Title: Homo sapiens CCT2 T-complex protein 1 subunit beta [P78371] (entries 1 to 281 of 1406)

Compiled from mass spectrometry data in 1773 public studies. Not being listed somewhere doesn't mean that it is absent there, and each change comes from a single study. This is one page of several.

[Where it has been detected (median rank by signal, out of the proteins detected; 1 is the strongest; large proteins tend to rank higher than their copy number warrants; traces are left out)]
• COR-L24 cells; rank 21 of 8500 (1 study)
• MD55A3 cells; rank 32 of 7700 (1 study)
• KYSE-270 cells; rank 34 of 8300 (1 study)
• pancreatic stroma; rank 17 of 2000 (1 study)
• BxPC-3 cells; rank 27 of 3300 (3 studies, 27 to 97)
• U1 cells (Homo sapiens with Human immunodeficiency virus 1); rank 43 of 6400 (1 study)
• giant cell tumor of bone cells; rank 46 of 7000 (1 study)
• LM3 cells; rank 41 of 5300 (1 study)
• urothelial cells (Homo sapiens with BK polyomavirus); rank 49 of 7500 (1 study)
• LS180 cells; rank 59 of 11000 (1 study)
• urothelial cells; rank 50 of 7500 (1 study)
• SQ20B cells; rank 34 of 3200 (1 study)
• renal proximal tubular epithelial cells; rank 54 of 7500 (1 study)
• MOLT-4 cells; rank 46 of 5600 (2 studies, 31 to 62)
• WM-266-4 cells; rank 31 of 2500 (1 study)
• 1321N1 cells; rank 66 of 11000 (1 study)
• H9 embryonic stem cells; rank 44 of 4600 (1 study)
• renal proximal tubular epithelial cells (Homo sapiens with BK polyomavirus); rank 57 of 7500 (1 study)
• SeAx cells; rank 39 of 3500 (1 study)
• osteosarcoma cells; rank 58 of 7100 (1 study)
• 293T cells (Homo sapiens with Severe acute respiratory syndrome coronavirus 2); rank 60 of 7600 (1 study)
• OV81.2 cells; rank 61 of 7200 (1 study)
• NT2-D1 cells; rank 50 of 4800 (1 study)
• HEL92.1.7 cells; rank 55 of 5800 (1 study)
• SCaBER cells; rank 53 of 5400 (1 study)
• Huh7 cells (Homo sapiens with SARS coronavirus); rank 58 of 6500 (1 study)
• EOL-1 cells; rank 58 of 5900 (1 study)
• H4 neuroglioma cells; rank 45 of 3500 (1 study)
• HUVEC-CS cells; rank 59 of 5900 (1 study)
• Ewing sarcoma xenograft tumors (Homo sapiens with Mus musculus); rank 58 of 5600 (1 study)
• TT cells; rank 70 of 8100 (1 study)
• UM-UC-3 cells; rank 50 of 4100 (2 studies, 28 to 73)
• SIG-M5 cells; rank 60 of 5800 (1 study)
• RS4;11 cells; rank 61 of 5800 (1 study)
• LS1034 cells; rank 71 of 7900 (1 study)
• cancer cell lines; rank 70 of 6900 (2 studies, 59 to 80)
• H1792 cells; rank 45 of 2900 (1 study)
• KG-1 cells; rank 65 of 6000 (1 study)
• bone marrow reticulocytes; rank 35 of 1700 (1 study)
• OCI-AML2 cells; rank 61 of 5200 (2 studies, 44 to 78)
• PLB-985 cells; rank 65 of 5900 (1 study)
• fibroblasts (Homo sapiens with human cytomegalovirus); rank 69 of 6600 (1 study)
• NALM-6 cells; rank 77 of 8100 (1 study)
• SKOV3-IP1 cells; rank 68 of 6300 (1 study)
• HFFF2 cells (Homo sapiens with Human betaherpesvirus 5); rank 71 of 6800 (1 study)
• bladder cancer cell lines; rank 60 of 4900 (1 study)
• KBM-7 cells; rank 75 of 7500 (1 study)
• Ewing sarcoma cells; rank 74 of 7300 (1 study)
• SW480 and SW620 cells; rank 53 of 3700 (1 study)
• 293T cells; rank 64 of 5400 (2 studies, 60 to 69)
• Kasumi-1 cells; rank 59 of 4500 (3 studies, 33 to 95)
• KARPAS-45 cells; rank 51 of 3400 (1 study)
• cultured cancer cells; rank 81 of 8300 (1 study)
• OECM-1 cells; rank 73 of 6700 (1 study)
• mammary epithelial and breast cancer cell lines; rank 59 of 4300 (1 study)
• ERα-CALUX cells; rank 62 of 4700 (1 study)
• RD cells; rank 80 of 7700 (2 studies, 79 to 80)
• ME-1 cells; rank 69 of 5800 (1 study)
• OCI-Ly1 cells; rank 81 of 7900 (1 study)
• OCI-AML5 cells; rank 70 of 5900 (1 study)
• WaGa cells (Homo sapiens with Merkel cell polyomavirus); rank 59 of 4200 (1 study)
• DLD-1 cells; rank 57 of 3800 (9 studies, middle half 47 to 60)
• Huh-7 Lunet cells; rank 48 of 2700 (1 study)
• urothelial tumor cells; rank 57 of 3700 (1 study)
• LM2 cells; rank 81 of 7400 (1 study)
• HCT116 cells; rank 68 of 5100 (34 studies, middle half 48 to 86)
• T2 cells; rank 65 of 4700 (1 study)
• PL-21 cells; rank 72 of 5700 (1 study)
• Jurkat cells; rank 68 of 5000 (20 studies, middle half 50 to 92)
• SK-N-BE(2) cells (Homo sapiens with Human alphaherpesvirus 3); rank 72 of 5600 (1 study)
• HL-60 cells; rank 66 of 4600 (6 studies, 40 to 600)
• KMS-34 cells; rank 67 of 4700 (1 study)
• A673 cells; rank 76 of 5900 (2 studies, 46 to 110)
• MKN45 cells; rank 49 of 2400 (1 study)
• Expi293F cells; rank 58 of 3400 (1 study)
• A549-ACE2 cells; rank 75 of 5700 (3 studies, 37 to 270)
• TEX cells; rank 82 of 6800 (1 study)
• 1BR3-hTERT cells; rank 86 of 7400 (1 study)
• SU.86.86 cells; rank 89 of 7900 (1 study)
• U-937 cells; rank 71 of 4900 (7 studies, 28 to 400)
• HCCLM3 cells; rank 78 of 5800 (1 study)
• naive pluripotent stem cells; rank 67 of 4300 (1 study)
• HPNE cells; rank 72 of 4900 (1 study)
• UT-7 cells; rank 79 of 5900 (1 study)
• SD-1 cells; rank 78 of 5700 (1 study)
• A549-ACE2 cells (Homo sapiens with Severe acute respiratory syndrome coronavirus 2); rank 79 of 5700 (3 studies, 39 to 260)
• MKL-1 cells (Homo sapiens with Merkel cell polyomavirus); rank 66 of 3900 (1 study)
• DAOY cells; rank 82 of 5900 (2 studies, 79 to 84)
• Patu-T cells; rank 56 of 2800 (1 study)
• A549 cells (Homo sapiens with Human adenovirus C serotype 5); rank 80 of 5600 (1 study)
• urothelial tumoroids; rank 66 of 3800 (1 study)
• LS174T cells; rank 74 of 4700 (2 studies, 69 to 78)
• NCI-H1568 cells; rank 92 of 7200 (1 study)
• HEK293 cells; rank 80 of 5400 (53 studies, middle half 52 to 170)
• cervical squamous cell carcinoma cells; rank 87 of 6300 (1 study)
• Huh7 cells (Homo sapiens with Severe acute respiratory syndrome coronavirus 2); rank 85 of 5900 (2 studies, 68 to 100)
• SW1463 cells; rank 100 of 8600 (1 study)
• Flp-In T-REx 293 cells; rank 100 of 8300 (1 study)
• OCI cells; rank 60 of 2900 (1 study)
• Hep3B2.1-7 cells; rank 91 of 6600 (1 study)
• A549 cells (Homo sapiens with Simian adenovirus Y25 with Severe acute respiratory syndrome coronavirus 2); rank 91 of 6400 (1 study)
• lymphoma cell lines; rank 110 of 9100 (1 study)
• P12-ICHIKAWA cells; rank 66 of 3300 (1 study)
• HCC827 cells; rank 77 of 4500 (2 studies, 16 to 140)
• iPSC-derived myoblasts; rank 87 of 5700 (1 study)
• HFFF-TERT fibroblasts (Homo sapiens with human cytomegalovirus); rank 88 of 5800 (1 study)
• HEK293T cells (Homo sapiens with Severe acute respiratory syndrome coronavirus 2); rank 84 of 5200 (1 study)
• pancreatic cancer cell lines; rank 69 of 3500 (1 study)
• oocytes; rank 51 of 1900 (1 study)
• GP2d cells; rank 92 of 6200 (1 study)
• OCI-AML3 cells; rank 77 of 4300 (3 studies, 67 to 160)
• A431/CCKBR cells; rank 70 of 3500 (1 study)
• MDA-MB-436 cells; rank 48 of 1600 (1 study)
• MOLT-16 cells; rank 69 of 3400 (1 study)
• cortical organoids; rank 83 of 4800 (5 studies, 55 to 100)
• A1847 cells; rank 80 of 4400 (1 study)
• MKN cells; rank 57 of 2200 (1 study)
• QBI-293 cells; rank 100 of 7000 (1 study)
• SCC13 cells; rank 80 of 4400 (1 study)
• NB4 cells; rank 85 of 4900 (2 studies, 68 to 100)
• breast cell lines; rank 59 of 2300 (1 study)
• PEER cells; rank 71 of 3400 (1 study)
• KG-1a cells; rank 95 of 6000 (1 study)
• C-28/I2 cells; rank 76 of 3800 (1 study)
• ACHN cells; rank 72 of 3400 (1 study)
• iPSC-derived cardiac cells; rank 100 of 6800 (1 study)
• SET-2 cells; rank 95 of 5900 (1 study)
• Caco-2 cells (Homo sapiens with Severe acute respiratory syndrome coronavirus 2); rank 88 of 5100 (4 studies, 52 to 140)
• NB1 cells; rank 110 of 8300 (2 studies, 58 to 170)
• ovarian clear cell carcinoma cells; rank 97 of 6100 (1 study)
• NCI-H1650 cells; rank 72 of 3300 (1 study)
• U251 cells; rank 92 of 5400 (3 studies, 89 to 150)
• T-REx-293 cells; rank 100 of 7100 (2 studies, 41 to 170)
• lung microvascular endothelial cells; rank 85 of 4600 (1 study)
• reticulocytes; rank 43 of 1200 (1 study)
• SW620 cells; rank 90 of 5000 (6 studies, 36 to 270)
• C1R cells; rank 60 of 2200 (1 study)
• SK-MEL-28 cells; rank 110 of 7000 (2 studies, 70 to 140)
• A375 cells; rank 94 of 5500 (15 studies, middle half 80 to 190)
• HEK293T cells; rank 88 of 4700 (50 studies, middle half 60 to 120)
• induced pluripotent stem cells; rank 110 of 7000 (20 studies, middle half 84 to 140)
• DKFZ-BT40 cells; rank 96 of 5600 (1 study)
• BeWo b30 cells; rank 81 of 4000 (1 study)
• Ramos cells; rank 86 of 4500 (5 studies, 46 to 170)
• RKO cells; rank 93 of 5200 (9 studies, middle half 68 to 120)
• Caco-2 cells; rank 87 of 4500 (7 studies, 45 to 310)
• enteroids; rank 100 of 6300 (1 study)
• HPB-ALL cells; rank 74 of 3200 (1 study)
• NCI-H838 cells; rank 73 of 3100 (1 study)
• SNU-423 cells; rank 110 of 6600 (1 study)
• MDA-MB-468 cells; rank 98 of 5600 (5 studies, 80 to 150)
• SH-SY5Y cells; rank 110 of 7100 (16 studies, middle half 90 to 170)
• LNCaP-abl cells; rank 57 of 1900 (1 study)
• SW480 cells; rank 110 of 6500 (9 studies, middle half 75 to 280)
• SK-MEL-147 cells; rank 120 of 8000 (1 study)
• ECRF24 cells; rank 77 of 3300 (1 study)
• K562 cells; rank 100 of 5900 (24 studies, middle half 58 to 200)
• AC16 cells (Homo sapiens with Severe acute respiratory syndrome coronavirus 2); rank 90 of 4400 (1 study)
• GSC456 glioblastoma stem cells; rank 110 of 7000 (1 study)
• RC-K8 cells; rank 120 of 7800 (1 study)
• H1688 cells; rank 64 of 2200 (1 study)
• CCRF-CEM cells; rank 83 of 3600 (1 study)
• N/TERT keratinocytes; rank 95 of 4700 (1 study)
• VM-Cub-1 cells; rank 68 of 2400 (1 study)
• organotypic epidermis; rank 110 of 6700 (1 study)
• H4 cells; rank 100 of 5100 (1 study)
• luminal progenitor cells; rank 110 of 5800 (1 study)
• tumor pericytes; rank 100 of 5600 (1 study)
• hTERT RPE-1 cells; rank 120 of 7100 (3 studies, 94 to 230)
• JeKo-1 cells; rank 100 of 5500 (1 study)
• HK-2 cells (Homo sapiens with Severe acute respiratory syndrome coronavirus 2); rank 93 of 4300 (1 study)
• MDA-MB-231-LM2 cells; rank 110 of 5600 (1 study)
• JJN-3 cells; rank 130 of 8400 (1 study)
• LNCaP AI cells; rank 120 of 6700 (1 study)
• THP-1 cells (Homo sapiens with Semliki Forest virus); rank 100 of 4900 (1 study)
• WM239A cells; rank 120 of 7200 (1 study)
• SUM159PT cells; rank 110 of 5600 (6 studies, 41 to 190)
• pluripotent stem cell-derived neurons; rank 92 of 4100 (1 study)
• ML-2 cells; rank 110 of 5800 (1 study)
• SW1710 cells; rank 73 of 2500 (1 study)
• GAMG cells; rank 120 of 7000 (2 studies, 94 to 150)
• HEK293 Flp-In cells; rank 140 of 8400 (1 study)
• JSQ-3 cells; rank 84 of 3300 (1 study)
• A549-hACE2 cells (Homo sapiens with Severe acute respiratory syndrome coronavirus 2); rank 120 of 6700 (1 study)
• placenta barrier model; rank 120 of 7000 (1 study)
• intestinal epithelial cell monolayers; rank 110 of 5500 (1 study)
• HCA2 fibroblasts; rank 66 of 2000 (1 study)
• NBL-S cells; rank 93 of 3900 (1 study)
• germinal vesicle oocytes; rank 120 of 6000 (1 study)
• SNU-C5 cells (Homo sapiens with Escherichia coli); rank 140 of 9100 (1 study)
• Flp-In 293 cells; rank 130 of 7700 (1 study)
• kidney tubular epithelial cells; rank 140 of 9200 (1 study)
• SK-N-SH cells; rank 87 of 3300 (1 study)
• stem cell-derived cerebral organoids; rank 110 of 5600 (1 study)
• lentoid bodies; rank 140 of 8700 (1 study)
• MIA PaCa-2 cells; rank 110 of 5100 (13 studies, middle half 94 to 130)
• Caki-1 cells; rank 72 of 2200 (3 studies, 63 to 170)
• WPMY-1 cells; rank 85 of 3100 (1 study)
• NLF cells; rank 92 of 3600 (1 study)
• MelJuSo cells; rank 110 of 5000 (2 studies, 86 to 130)
• HFFF-TERT fibroblasts; rank 130 of 6900 (2 studies, 110 to 150)
• HAP1 cells; rank 130 of 7000 (12 studies, middle half 86 to 150)
• low-grade serous ovarian cancer cells; rank 90 of 3400 (1 study)
• 2-cell embryo; rank 120 of 6100 (1 study)
• HFFF-TERT fibroblasts (Homo sapiens with Vaccinia virus); rank 130 of 6900 (2 studies, 120 to 140)
• SUIT-2 cells; rank 75 of 2300 (2 studies, 64 to 86)
• bone marrow mesenchymal stem cells; rank 99 of 4000 (3 studies, 72 to 340)
• PeTa cells; rank 95 of 3700 (1 study)
• Calu-3 cells (Homo sapiens with Severe acute respiratory syndrome coronavirus 2); rank 140 of 7400 (4 studies, 100 to 200)
• iPSC-derived neurons; rank 130 of 6800 (6 studies, 68 to 230)
• OSU-CLL cells; rank 46 of 840 (1 study)
• internal thoracic artery endothelial cells; rank 87 of 3000 (1 study)
• Huh7 cells; rank 130 of 6500 (14 studies, middle half 94 to 170)
• A549-hACE2 cells; rank 130 of 6700 (1 study)
• embryoid bodies; rank 140 of 7200 (1 study)
• HepAD38 cells; rank 110 of 4400 (1 study)
• metastatic tumor; rank 73 of 2100 (1 study)
• SK-N-SH cells (Homo sapiens with Japanese encephalitis virus); rank 91 of 3200 (1 study)
• THP-1 cells (Homo sapiens with Mycobacterium marinum); rank 89 of 3100 (1 study)
• lymphoblastoid cells; rank 97 of 3600 (2 studies, 46 to 150)
• CD34+ hematopoietic stem/progenitor cells; rank 140 of 7000 (1 study)
• PC-3 and PC-3M cells; rank 83 of 2600 (1 study)
• PC-3 cells; rank 120 of 5800 (10 studies, middle half 100 to 280)
• blastocyst; rank 120 of 5800 (1 study)
• activated CD4+ T cells; rank 96 of 3400 (1 study)
• ALL-SIL cells; rank 94 of 3300 (1 study)
• MOLM-13 cells; rank 110 of 4800 (4 studies, 67 to 150)
• SU-DIPGXIII cells; rank 84 of 2600 (1 study)
• SK-N-SH cells (Homo sapiens with Severe acute respiratory syndrome coronavirus 2); rank 110 of 4600 (1 study)
• HEK293A cells; rank 110 of 4400 (1 study)
• SK-N-SH cells (Homo sapiens with West Nile virus); rank 94 of 3200 (1 study)
• bronchial epithelial cells (Homo sapiens with Severe acute respiratory syndrome coronavirus 2); rank 120 of 5400 (1 study)
• SKM-1 cells; rank 130 of 6000 (1 study)
• SK-N-BE(2) cells; rank 140 of 6600 (2 studies, 72 to 200)
• imBMEP-A cells; rank 99 of 3500 (1 study)
• Huh7 cells (Homo sapiens with MERS coronavirus); rank 140 of 6900 (1 study)
• U2OS cells; rank 120 of 4800 (20 studies, middle half 72 to 160)
• H226 cells; rank 95 of 3100 (1 study)
• brainstem organoids; rank 93 of 3000 (1 study)
• HaCaT cells (Homo sapiens with Human alphaherpesvirus 1); rank 130 of 5800 (1 study)
• induced neurons; rank 130 of 5900 (5 studies, 23 to 170)
• BLM cells; rank 150 of 7700 (1 study)
• HFE cells; rank 70 of 1700 (1 study)
• Caki-2 cells; rank 78 of 2100 (2 studies, 78 to 79)
• SW48 cells; rank 100 of 3400 (1 study)
• BJ-5ta cells; rank 140 of 6400 (1 study)
• VCaP cells; rank 140 of 6300 (2 studies, 89 to 180)
• ChiPS4 cells; rank 110 of 3900 (1 study)
• bronchial epithelial cells (Homo sapiens with Severe acute respiratory syndrome-related coronavirus); rank 130 of 5400 (1 study)
• LUHMES cells; rank 120 of 4700 (2 studies, 34 to 200)
• A549 cells (Homo sapiens with Severe acute respiratory syndrome coronavirus 2); rank 110 of 4100 (4 studies, 62 to 180)
• NUGC cells; rank 82 of 2200 (1 study)
• Hs 578T cells; rank 130 of 5600 (2 studies, 69 to 190)
• KM12L4a cells; rank 130 of 5600 (1 study)
• hematopoietic stem cells; rank 100 of 3500 (1 study)
• SK-MEL-2 cells; rank 140 of 6600 (1 study)
• HPDE cells; rank 89 of 2500 (1 study)
• patient-derived glioblastoma cells; rank 110 of 4100 (1 study)
• SNU-C5 cells; rank 160 of 8000 (1 study)
• pancreatic duct-like organoids; rank 130 of 5200 (2 studies, 100 to 150)
• RPE1 cells; rank 97 of 3000 (6 studies, 61 to 140)
• gastric cancer cell lines; rank 160 of 7500 (1 study)
• A549 cells (Homo sapiens with Influenza B virus); rank 130 of 5300 (1 study)
• MRC-5 cells (Homo sapiens with Simian adenovirus Y25 with Severe acute respiratory syndrome coronavirus 2); rank 140 of 5900 (1 study)
• HFE145 cells; rank 89 of 2400 (1 study)
• embryonic stem cells; rank 150 of 7100 (6 studies, 78 to 220)
• A549 cells (Homo sapiens with Influenza A virus); rank 160 of 7100 (4 studies, 84 to 470)
• NT2 cells; rank 140 of 6100 (2 studies, 130 to 160)
• triple-negative breast cancer cells; rank 88 of 2300 (1 study)
• myoblasts (Homo sapiens with Zika virus); rank 110 of 3300 (1 study)
• trophectoderm-like cells; rank 170 of 8600 (1 study)
• MDA-MB-231 cells; rank 120 of 4100 (40 studies, middle half 83 to 210)
• iPS cells; rank 110 of 3400 (5 studies, 78 to 150)
• HFFF-TERT fibroblasts (Homo sapiens with Human betaherpesvirus 5); rank 160 of 7000 (2 studies, 76 to 240)
• osteoblasts; rank 160 of 7100 (1 study)
• neuroblastoma cells; rank 74 of 1600 (3 studies, 62 to 290)
• LOUCY cells; rank 110 of 3600 (1 study)
• HSB-2 cells; rank 110 of 3300 (1 study)
• MM6 cells; rank 140 of 5900 (1 study)
• Huh1 cells; rank 140 of 5900 (2 studies, 120 to 170)
• NCI-H1975 cells; rank 140 of 5500 (2 studies, 120 to 160)